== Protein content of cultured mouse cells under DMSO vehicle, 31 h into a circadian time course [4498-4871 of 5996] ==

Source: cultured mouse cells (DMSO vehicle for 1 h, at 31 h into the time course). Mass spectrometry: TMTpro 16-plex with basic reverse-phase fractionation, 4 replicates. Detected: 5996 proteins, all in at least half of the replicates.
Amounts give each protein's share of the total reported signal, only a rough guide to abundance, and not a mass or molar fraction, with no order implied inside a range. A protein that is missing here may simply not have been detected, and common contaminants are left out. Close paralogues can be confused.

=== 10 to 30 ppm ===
RIKEN cDNA 9930111J21 gene 1 (9930111J21Rik1); Broad substrate specificity ATP-binding cassette transporter ABCG2 (Abcg2); Protein Abitram (Abitram); Tyrosine-protein kinase ABL2 (Abl2); Costars family protein ABRACL (Abracl); Acetyl-CoA acetyltransferase, cytosolic (Acat2); Angiotensin-converting enzyme 2 (Ace2); Adenosine deaminase (Ada); tRNA-specific adenosine deaminase 2 (Adat2); Acireductone dioxygenase (Adi1); Arf-GAP with GTPase, ANK repeat and PH domain-containing protein 3 (Agap3); 1-acyl-sn-glycerol-3-phosphate acyltransferase beta (Agpat2); 1-acyl-sn-glycerol-3-phosphate acyltransferase gamma (Agpat3); AKT-interacting protein (Aktip).
Anthrax toxin receptor 2 (Antxr2); Adenomatous polyposis coli protein (Apc); Arf-GAP with Rho-GAP domain, ANK repeat and PH domain-containing protein 1 (Arap1); Rho guanine nucleotide exchange factor 25 (Arhgef25); AT-rich interactive domain-containing protein 5B (Arid5b); Beta-arrestin-2 (Arrb2); Adipocyte-related X-chromosome expressed sequence 2 (Arxes2); Arginyl-tRNA--protein transferase 1 (Ate1); Cyclic AMP-dependent transcription factor ATF-7 (Atf7); Autophagy-related protein 2 homolog A (Atg2a); Autophagy-related protein 2 homolog B (Atg2b); ATP synthase F(1) complex subunit epsilon, mitochondrial (Atp5f1e); V-type proton ATPase subunit S1 (Atp6ap1); 2-oxoisovalerate dehydrogenase subunit beta, mitochondrial (Bckdhb).
B-cell lymphoma/leukemia 10 (Bcl10); D-beta-hydroxybutyrate dehydrogenase, mitochondrial (Bdh1); Bridging integrator 3 (Bin3); Baculoviral IAP repeat-containing protein 2 (Birc2); Biogenesis of lysosome-related organelles complex 1 subunit 2 (Bloc1s2); BLOC-1-related complex subunit 6 (Borcs6); BUD13 homolog (Bud13); Carbonic anhydrase 9 (Ca9); Calcium-binding protein 39-like (Cab39l); Splicing factor Cactin (Cactin); Cullin-associated NEDD8-dissociated protein 2 (Cand2); Calpain-5 (Capn5); Calpain-7 (Capn7); Chromobox protein homolog 8 (Cbx8).
Cyclin-Y-like protein 1 (Ccnyl1); CD276 antigen (Cd276); CD99 antigen-like protein 2 (Cd99l2); Translation initiation factor eIF2 assembly protein (Cdc123); Cerebellar degeneration-related protein 2-like (Cdr2l); Centrin-3 (Cetn3); Cilia- and flagella-associated protein 418 (Cfap418); Charged multivesicular body protein 7 (Chmp7); CLIP-associating protein 2 (Clasp2); H(+)/Cl(-) exchange transporter 5 (Clcn5); Mitochondrial disaggregase (Clpb); CKLF-like MARVEL transmembrane domain-containing protein 3 (Cmtm3); CCR4-NOT transcription complex subunit 4 (Cnot4); Cytochrome c oxidase assembly factor 6 homolog (Coa6).
Collagen alpha-1(XVI) chain (Col16a1); Collagen alpha-1(XXIV) chain (Col24a1); COMM domain-containing protein 1 (Commd1); COMM domain-containing protein 4 (Commd4); COMM domain-containing protein 9 (Commd9); Atypical kinase COQ8B, mitochondrial (Coq8b); Heme A synthase COX15 (Cox15); Cytochrome c oxidase assembly protein COX20, mitochondrial (Cox20); Casein kinase I isoform epsilon (Csnk1e); Di-N-acetylchitobiase (Ctbs); CTD nuclear envelope phosphatase 1 (Ctdnep1); Beta-catenin-like protein 1 (Ctnnbl1); Spliceosome-associated protein CWC27 homolog (Cwc27); Neuferricin (Cyb5d2).
Disabled homolog 2-interacting protein (Dab2ip); mRNA-decapping enzyme 1A (Dcp1a); m7GpppN-mRNA hydrolase (Dcp2); ATP-dependent DNA helicase DDX31 (Ddx31); Differentially expressed in FDCP 8 (Def8); DENN domain-containing protein 3 (Dennd3); DENN domain-containing protein 5A (Dennd5a); GATOR1 complex protein DEPDC5 (Depdc5); Endoribonuclease Dicer (Dicer1); DnaJ homolog subfamily B member 2 (Dnajb2); DnaJ homolog subfamily C member 17 (Dnajc17); Ribonuclease 3 (Drosha); Dystrobrevin beta (Dtnb); tRNA-dihydrouridine(20) synthase [NAD(P)+]-like (Dus2).
EF-hand domain-containing protein D2 (Efhd2); eIF-2-alpha kinase GCN2 (Eif2ak4); Translation initiation factor eIF2B subunit epsilon (Eif2b5); Elongator complex protein 5 (Elp5); ER membrane protein complex subunit 10 (Emc10); Mammalian ependymin-related protein 1 (Epdr1); General transcription and DNA repair factor IIH helicase/translocase subunit XPB (Ercc3); EvC complex member EVC (Evc); Limbin (Evc2); Fatty acid desaturase 6 (Fads6); Protein FAM135A (Fam135a); Protein FAM219A (Fam219a); Uncharacterized protein FAM241A (Fam241a); Protein FAM76A (Fam76a).
Family with sequence similarity 8, member A1 (Fam8a1); Phenylalanine--tRNA ligase, mitochondrial (Fars2); L-fucose kinase (Fcsk); Ferredoxin-2, mitochondrial (Fdx2); Acidic fibroblast growth factor intracellular-binding protein (Fibp); Peptidyl-prolyl cis-trans isomerase FKBP14 (Fkbp14); Forkhead box protein P1 (Foxp1); FERM domain-containing protein 6 (Frmd6); Friend virus susceptibility protein 1 (Fv1); Frataxin, mitochondrial (Fxn); Polypeptide N-acetylgalactosaminyltransferase 10 (Galnt10); Glyceraldehyde-3-phosphate dehydrogenase, testis-specific (Gapdhs); Glutamyl-tRNA(Gln) amidotransferase subunit B, mitochondrial (Gatb); Glutamine amidotransferase-like class 1 domain-containing protein 1 (Gatd1).
Guanylate-binding protein 7 (Gbp7); GH3 domain-containing protein (Ghdc); Interferon-gamma-inducible GTPase 10 (Gm12250); Predicted gene 7324 (Gm7324); Golgi phosphoprotein 3-like (Golph3l); EKC/KEOPS complex subunit GON7 (Gon7); G patch domain-containing protein 1 (Gpatch1); G patch domain-containing protein 8 (Gpatch8); Glypican-6 (Gpc6); Glycerophosphocholine phosphodiesterase GPCPD1 (Gpcpd1); Protein GPR108 (Gpr108); Glutathione S-transferase Mu 7 (Gstm7); Translation factor Guf1, mitochondrial (Guf1); Guanylate kinase (Guk1).
Histone H2A type 1-G (H2ac11); Intracellular hyaluronan-binding protein 4 (Habp4); Hydroxyacylglutathione hydrolase-like protein (Haghl); Histone acetyltransferase type B catalytic subunit (Hat1); Haloacid dehalogenase-like hydrolase domain-containing protein 2 (Hdhd2); E3 ISG15--protein ligase Herc6 (Herc6); Protein HGH1 homolog (Hgh1); Hypoxia-inducible factor 1-alpha inhibitor (Hif1an); Heat shock 70 kDa protein 12B (Hspa12b); Heat shock 70 kDa protein 13 (Hspa13); Protein HTATIP2 (Htatip2); Interferon-activable protein 211 (Ifi211); Interferon-induced protein with tetratricopeptide repeats 3B (Ifit3b); Interferon-induced transmembrane protein 3 (Ifitm3).
Intraflagellar transport protein 22 homolog (Ift22); Intraflagellar transport protein 70B (Ift70b); Intraflagellar transport protein 81 homolog (Ift81); Inositol monophosphatase 2 (Impa2); Integrator complex subunit 14 (Ints14); Integrator complex subunit 9 (Ints9); Importin-13 (Ipo13); Inositol-3-phosphate synthase 1 (Isyna1); Integrin alpha-6 (Itga6); Protein JTB (Jtb); Histone acetyltransferase KAT7 (Kat7); Kelch repeat and BTB domain-containing protein 4 (Kbtbd4); E3 ubiquitin-protein ligase KCMF1 (Kcmf1); Lysine-specific demethylase 3A (Kdm3a).
Kinesin-like protein KIF26B (Kif26b); Kinesin-like protein KIF3A (Kif3a); Chromosome-associated kinesin KIF4 (Kif4); L-2-hydroxyglutarate dehydrogenase, mitochondrial (L2hgdh); Ragulator complex protein LAMTOR2 (Lamtor2); LIM and calponin homology domains-containing protein 1 (Limch1); LIM domain-containing protein 1 (Limd1); Serine/threonine-protein kinase LMTK2 (Lmtk2); Lon protease homolog 2, peroxisomal (Lonp2); Lysyl oxidase homolog 2 (Loxl2); Protein LSM14 homolog A (Lsm14a); Lymphocyte antigen 75 (Ly75); Leucine zipper putative tumor suppressor 2 (Lzts2); Macoilin (Maco1).
Methyl-CpG-binding domain protein 3 (Mbd3); Methylmalonyl-CoA epimerase, mitochondrial (Mcee); Induced myeloid leukemia cell differentiation protein Mcl-1 homolog (Mcl1); Magnesium-dependent phosphatase 1 (Mdp1); Enoyl-[acyl-carrier-protein] reductase, mitochondrial (Mecr); Mediator of RNA polymerase II transcription subunit 15 (Med15); Mediator of RNA polymerase II transcription subunit 17 (Med17); Mediator of RNA polymerase II transcription subunit 29 (Med29); Protein-L-histidine N-pros-methyltransferase (Mettl9); RNA-binding protein MEX3D (Mex3d); Mitoguardin 2 (Miga2); Ubiquitin carboxyl-terminal hydrolase MINDY-3 (Mindy3); MIT domain-containing protein 1 (Mitd1); E3 ubiquitin-protein ligase makorin-2 (Mkrn2).
MOB kinase activator 2 (Mob2); Vacuolar fusion protein MON1 homolog B (Mon1b); M-phase phosphoprotein 8 (Mphosph8); Methylthioribose-1-phosphate isomerase (Mri1); Large ribosomal subunit protein uL10m (Mrpl10); Large ribosomal subunit protein uL11m (Mrpl11); Large ribosomal subunit protein bL17m (Mrpl17); Large ribosomal subunit protein bL19m (Mrpl19); Large ribosomal subunit protein uL4m (Mrpl4); Large ribosomal subunit protein mL43 (Mrpl43); Small ribosomal subunit protein bS1m (Mrps28); Small ribosomal subunit protein uS9m (Mrps9); Myocardin-related transcription factor B (Mrtfb); Male-specific lethal 1 homolog (Msl1).
Metastasis-associated protein MTA3 (Mta3); Myotubularin-related protein 10 (Mtmr10); NAD kinase (Nadk); N-acetyl-D-glucosamine kinase (Nagk); Arylamine N-acetyltransferase 2 (Nat2); Protein NDRG2 (Ndrg2); Protein NDRG3 (Ndrg3); Serine/threonine-protein kinase Nek6 (Nek6); Serine/threonine-protein kinase Nek8 (Nek8); Nuclear factor 1 C-type (Nfic); NHL repeat-containing protein 3 (Nhlrc3); MKI67 FHA domain-interacting nucleolar phosphoprotein (Nifk); NF-kappa-B inhibitor-interacting Ras-like protein 2 (Nkiras2); Nucleoside diphosphate kinase A (Nme1).
H/ACA ribonucleoprotein complex subunit 3 (Nop10); Neuropeptide Y receptor type 1 (Npy1r); COUP transcription factor 2 (Nr2f2); Histone-lysine N-methyltransferase NSD3 (Nsd3); N-terminal Xaa-Pro-Lys N-methyltransferase 1 (Ntmt1); Diphosphoinositol polyphosphate phosphohydrolase 1 (Nudt3); Nucleoporin p58/p45 (Nup58); Oxysterol-binding protein-related protein 10 (Osbpl10); Pantothenate kinase 2, mitochondrial (Pank2); Lymphokine-activated killer T-cell-originated protein kinase (Pbk); Protocadherin gamma A10 (Pcdhga10); Pre-mRNA cleavage complex 2 protein Pcf11 (Pcf11); cGMP-inhibited 3',5'-cyclic phosphodiesterase 3B (Pde3b); Peflin (Pef1).
6-phosphofructo-2-kinase/fructose-2,6-bisphosphatase 2 (Pfkfb2); PRKCA-binding protein (Pick1); GPI alpha-1,2-mannosyltransferase 3 (Pigb); GPI-anchor transamidase (Pigk); Phosphatidylinositol 4-phosphate 5-kinase type-1 gamma (Pip5k1c); E3 ubiquitin-protein ligase Praja-2 (Pja2); cAMP-dependent protein kinase inhibitor alpha (Pkia); Plakophilin-2 (Pkp2); Phospholipase D1 (Pld1); Pleckstrin homology domain containing, family A member 5 (Plekha5); Pleckstrin homology domain-containing family F member 1 (Plekhf1); Calcium-independent phospholipase A2-gamma (Pnpla8); DNA-directed RNA polymerase II subunit GRINL1A (Polr2m); Nuclear envelope pore membrane protein POM 121 (Pom121).
Phosphopantothenate--cysteine ligase (Ppcs); Inositol hexakisphosphate and diphosphoinositol-pentakisphosphate kinase 2 (Ppip5k2); Protein phosphatase 1 regulatory subunit (Ppp1r3d); Protein phosphatase PTC7 homolog (Pptc7); Peptidylprolyl isomerase domain and WD repeat-containing protein 1 (Ppwd1); 5'-AMP-activated protein kinase catalytic subunit alpha-1 (Prkaa1); Protein arginine N-methyltransferase 3 (Prmt3); Paired mesoderm homeobox protein 1 (Prrx1); Proteasome inhibitor PI31 subunit (Psmf1); Polypyrimidine tract-binding protein 2 (Ptbp2); Prostaglandin E synthase (Ptges); Protein tyrosine phosphatase type IVA 1 (Ptp4a1); Tyrosine-protein phosphatase non-receptor type 14 (Ptpn14); Pumilio homolog 2 (Pum2).
PX domain-containing protein kinase-like protein (Pxk); Pyrroline-5-carboxylate reductase 1, mitochondrial (Pycr1); Pygopus 2 (Pygo2); UPF0461 protein C5orf24 homolog (Q80X32); Uncharacterized protein C1orf21 homolog (Q8K207); UPF0690 protein C1orf52 homolog (Q9CWU4); Sulfhydryl oxidase 1 (Qsox1); Ras-related protein Rab-31 (Rab31); Ras-related protein Rab-3A (Rab3a); Geranylgeranyl transferase type-2 subunit beta (Rabggtb); Rab-like protein 2A (Rabl2); Ran-binding protein 6 (Ranbp6); Ran-binding protein 9 (Ranbp9); Rap guanine nucleotide exchange factor (GEF) 6 (Rapgef6).
Ras GTPase-activating protein 3 (Rasa3); Ras association domain-containing protein 1 (Rassf1); Ras association domain-containing protein 8 (Rassf8); RanBP-type and C3HC4-type zinc finger-containing protein 1 (Rbck1); RNA-binding protein 12B-B (Rbm12b2); Roquin-1 (Rc3h1); RCC1 and BTB domain-containing protein 2 (Rcbtb2); REST corepressor 1 (Rcor1); Retinol dehydrogenase 10 (Rdh10); DNA-binding protein Rfx5 (Rfx5); Ribosomal oxygenase 1 (Riox1); Required for meiotic nuclear division protein 1 homolog (Rmnd1); Rho-related GTP-binding protein RhoE (Rnd3); E3 ubiquitin-protein ligase RNF14 (Rnf14).
Replication protein A 32 kDa subunit (Rpa2); Ribosome production factor 2 homolog (Rpf2); Ribosomal protein S6 kinase beta-1 (Rps6kb1); Replication termination factor 2 (Rtf2); Reticulon-4 receptor-like 2 (Rtn4rl2); Receptor-transporting protein 4 (Rtp4); Protein S100-A14 (S100a14); Protein transport protein Sec61 subunit alpha isoform 1 (Sec61a1); Septin-4 (Septin4); Plasminogen activator inhibitor 2, macrophage (Serpinb2); Sestrin-3 (Sesn3); Histone-lysine N-methyltransferase SETD1A (Setd1a); Vesicle transport protein SFT2C (Sft2d3); Sideroflexin-4 (Sfxn4).
Sodium-independent sulfate anion transporter (Slc26a11); Acetyl-coenzyme A transporter 1 (Slc33a1); CMP-sialic acid transporter (Slc35a1); Solute carrier family 35 member E1 (Slc35e1); Anion exchange protein 2 (Slc4a2); Mothers against decapentaplegic homolog 2 (Smad2); Mothers against decapentaplegic homolog 3 (Smad3); SWI/SNF-related matrix-associated actin-dependent regulator of chromatin subfamily A member 2 (Smarca2); Sphingomyelin phosphodiesterase (Smpd1); Spermine synthase (Sms); Smoothelin (Smtn); Transcription factor Sp1 (Sp1); S1 RNA-binding domain-containing protein 1 (Srbd1); Polyprenal reductase (Srd5a3).
AMSH-like protease (Stambpl1); StAR-related lipid transfer protein 3 (Stard3); Stathmin (Stmn1); Syntaxin-3 (Stx3); Surfeit locus protein 4 (Surf4); Synaptotagmin-like protein 4 (Sytl4); SUZ RNA-binding domain-containing (Szrd1); Tapasin (Tapbp); TBC1 domain family member 23 (Tbc1d23); FAST kinase domain-containing protein 4 (Tbrg4); Transforming growth factor beta-1-induced transcript 1 protein (Tgfb1i1); Thrombospondin-2 (Thbs2); Tight junction-associated protein 1 (Tjap1); Serine/threonine-protein kinase tousled-like 2 (Tlk2).
Protein O-mannosyl-transferase TMEM260 (Tmem260); Meckelin (Tmem67); Transmembrane protein 98 (Tmem98); Thioredoxin-related transmembrane protein 2 (Tmx2); Trafficking protein particle complex subunit 1 (Trappc1); TP53-regulated inhibitor of apoptosis 1 (Triap1); Transcription intermediary factor 1-alpha (Trim24); E3 ubiquitin-protein ligase TRIM41 (Trim41); tRNA (guanine(26)-N(2))-dimethyltransferase (Trmt1); TSC22 domain family protein 2 (Tsc22d2); U5 small nuclear ribonucleoprotein TSSC4 (Tssc4); Tetratricopeptide repeat protein 19, mitochondrial (Ttc19); Tetratricopeptide repeat protein 27 (Ttc27); Tetratricopeptide repeat protein 28 (Ttc28).
TELO2-interacting protein 2 (Tti2); Tubulin--tyrosine ligase (Ttl); Tubulin gamma-1 chain (Tubg1); Golgi apparatus membrane protein TVP23 homolog B (Tvp23b); Thioredoxin-interacting protein (Txnip); Thioredoxin reductase 3 (Txnrd3); S-adenosyl-L-methionine-dependent tRNA 4-demethylwyosine synthase TYW1 (Tyw1); Ubiquitin-conjugating enzyme E2 R2 (Ube2r2); Ubiquitin-conjugating enzyme E2 variant 2 (Ube2v2); Upstream-binding protein 1 (Ubp1); E3 ubiquitin-protein ligase UBR3 (Ubr3); UPF3 regulator of nonsense transcripts homolog A (Yeast) (Upf3a); Ubiquinol-cytochrome c reductase complex assembly factor 1 (Uqcc1); URB2 ribosome biogenesis 2 homolog (S. cerevisiae) (Urb2).
Ubiquitin carboxyl-terminal hydrolase 30 (Usp30); Vacuolar protein sorting-associated protein 28 homolog (Vps28); WW domain-containing adapter protein with coiled-coil (Wac); WASH complex subunit 3 (Washc3); WD repeat and FYVE domain-containing protein 3 (Wdfy3); WD repeat-containing protein 20 (Wdr20); WD repeat-containing protein 37 (Wdr37); GATOR2 complex protein WDR59 (Wdr59); XIAP-associated factor 1 (Xaf1); DNA repair protein complementing XP-A cells homolog (Xpa); Solute carrier family 53 member 1 (Xpr1); YEATS domain-containing protein 2 (Yeats2); Zinc finger CCHC domain-containing protein 7 (Zcchc7); Zinc finger CCHC domain-containing protein 8 (Zcchc8).
AN1-type zinc finger protein 1 (Zfand1); AN1-type zinc finger protein 2B (Zfand2b); Zinc finger protein 275 (Zfp275); Zinc finger protein 869 (Zfp869); Zinc finger TRAF-type-containing protein 1 (Zftraf1); Zinc fingers and homeoboxes protein 2 (Zhx2); Zinc finger protein 280C (Znf280c); E3 ubiquitin-protein ligase ZNRF2 (Znrf2); Outer kinetochore KNL1 complex subunit ZWINT (Zwint); Protein zyg-11 homolog B (Zyg11b).